Mrpl57 (Mitochondrial ribosomal protein 63), Rattus norvegicus

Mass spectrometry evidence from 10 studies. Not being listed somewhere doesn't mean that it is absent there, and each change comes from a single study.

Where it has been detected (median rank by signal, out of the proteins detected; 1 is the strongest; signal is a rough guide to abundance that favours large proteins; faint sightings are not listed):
* left ventricle: #2200 of 5400 (1 study)
* INS-1E cells: #3100 of 10000 (1 study)
* heart left ventricle: #1800 of 3300 (2 studies)
* right ventricle: #2400 of 5300 (1 study)
* cardiomyocytes: #2200 of 4000 (1 study)
* heart: #3000 of 6700 (1 study)
* atrial cardiomyocytes: #2400 of 4400 (1 study)
* right atrium: #3000 of 5700 (1 study)
* left atrium: #3100 of 5600 (1 study)
* bone marrow mesenchymal stromal cells: #4400 of 7300 (1 study)
* hippocampus: #5300 of 8900 (2 studies, 5000 to 5600)

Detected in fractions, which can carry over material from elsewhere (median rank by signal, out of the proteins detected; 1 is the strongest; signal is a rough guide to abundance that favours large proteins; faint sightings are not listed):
* INS-1E cells, membranes: #1900 of 9300 (1 study)

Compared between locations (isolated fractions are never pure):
* membrane fraction vs total lysate, in Rattus norvegicus INS-1E cells: 1.5x higher (n=3)
* left atrium vs left ventricle, in heart tissue of rats: 2.3x lower (n=3)